== Tm9sf4, Transmembrane 9 superfamily member 4, Rattus norvegicus ==

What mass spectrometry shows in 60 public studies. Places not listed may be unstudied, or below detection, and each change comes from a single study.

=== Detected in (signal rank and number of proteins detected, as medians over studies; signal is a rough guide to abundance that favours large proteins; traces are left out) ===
• R28 cells	#450 of 4200 (1 study)
• prostate	#470 of 3900 (1 study)
• submandibular gland	#670 of 4700 (1 study)
• PC12 cells	#670 of 3600 (1 study)
• INS-1 832/13 cells	#780 of 3200 (1 study)
• heart primordium	#1200 of 7200 (1 study)
• INS-1E cells	#1100 of 6300 (2 studies)
• bone marrow mesenchymal stromal cells	#1200 of 7300 (1 study)
• primitive heart tube	#1200 of 7100 (1 study)
• lung	#1100 of 5100 (3 studies, 920 to 1800)
• cultured neuronal cells	#1300 of 6300 (1 study)
• biotube graft	#650 of 1600 (1 study)
• spermatocytes	#1100 of 4300 (1 study)
• spermatids	#1200 of 4200 (1 study)
• colon	#760 of 1800 (1 study)
• Sertoli cells	#1200 of 4400 (1 study)
• atrial cardiomyocytes	#1300 of 4400 (1 study)
• astrocytes	#1300 of 3700 (1 study)
• C6 cells	#790 of 1300 (1 study)
• neurointermediate lobe of pituitary	#1900 of 7400 (2 studies, 1900 to 2000)
• kidney	#1400 of 4000 (6 studies, 1200 to 1800)
• INS-1 cells	#1600 of 5000 (1 study)
• oligodendrocyte precursor cells	#1400 of 3400 (1 study)
• testis	#1300 of 3000 (4 studies, 1200 to 1900)
• NR8383 macrophages	#880 of 1300 (1 study)
• RCS cells	#1400 of 3400 (1 study)
• liver	#1500 of 3500 (10 studies, middle half 1200 to 1900)
• cortical neurons	#1800 of 4700 (1 study)
• trigeminal ganglion	#1900 of 4800 (1 study)
• kidney tubules	#2100 of 5900 (1 study)
• NR8383 cells	#2100 of 6000 (1 study)
• right atrium	#2200 of 5700 (1 study)
• left atrium	#2200 of 5600 (1 study)
• hippocampus	#2500 of 6800 (4 studies, 1900 to 3300)
• primary hepatocytes	#1400 of 2200 (1 study)
• spinal cord	#2200 of 4900 (3 studies, 1100 to 4000)
• cardiac fibroblasts	#1700 of 2800 (1 study)
• brain	#1800 of 3000 (4 studies, 1600 to 3700)
• frontal cortex	#2700 of 6700 (1 study)
• left ventricle	#2500 of 5400 (1 study)
• cardiomyocytes	#2400 of 4700 (2 studies, 2400 to 2500)
• glomerulus	#2800 of 6200 (1 study)
• right ventricle	#2800 of 5300 (1 study)
• heart	#3200 of 6400 (3 studies, 2900 to 3300)
• medial amygdala	#3000 of 4500 (1 study)
• cerebellar white matter	#3200 of 4900 (1 study)

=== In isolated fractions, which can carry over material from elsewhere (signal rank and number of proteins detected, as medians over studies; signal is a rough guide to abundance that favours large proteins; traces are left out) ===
• L6 myoblasts, membranes	#210 of 6200 (1 study)
• INS-1E cells, membranes	#510 of 9300 (1 study)
• liver, microsomes	#1000 of 5400 (1 study)
• INS-1E cells, nucleus	#1600 of 9300 (1 study)
• frontal cortex, synaptosomes	#1700 of 6700 (1 study)

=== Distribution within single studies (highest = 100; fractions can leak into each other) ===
• kidney 100, lung 74, testis 72, skeletal muscle 42
• fractions of INS-1E cells: membranes 100, whole 37, nucleus 32, cytoplasm 2

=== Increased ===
• angiotumoroid (tumor cells plus microvascular fragments) vs microvascular fragment spheroid, in angiotumoroids of primary rat breast tumor cells co-cultured with adipose-derived microvascular fragments in low-attachment culture vs spheroids of rat adipose-derived microvascular fragments grown in low-attachment culture: 1.5× (n=4)

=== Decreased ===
• 3 days of differentiation vs undifferentiated myoblasts, in membrane-enriched fraction of rat L6 myoblast cell line differentiated into myotubes: 1.6× (n=3)
• 7-day myotubes vs undifferentiated myoblasts, in membrane-enriched fraction of rat L6 myoblast cell line differentiated into myotubes: 2.4× (n=3)

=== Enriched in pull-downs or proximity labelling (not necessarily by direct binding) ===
• UV crosslinking vs no UV, after pacSph labelling, in streptavidin pull-downs of pacSph-labelled sphingolipid-protein complexes from Sgpl1-knockout rat Ins1E cells: 4.1× (n=4, technical repeats)

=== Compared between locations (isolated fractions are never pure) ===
• cardiac fibroblasts vs cardiomyocytes, in Rattus norvegicus: 1.8× higher (n=3)
• cytoplasm vs total lysate, in Rattus norvegicus INS-1E cells: 26× lower (n=3)
• membrane fraction vs total lysate, in Rattus norvegicus INS-1E cells: 2.1× higher (n=3)
• right atrium vs right ventricle, in heart tissue of rats: 1.7× higher (n=3)
• leg muscle vs kidney, in Rattus norvegicus: 2.1× lower (n=4)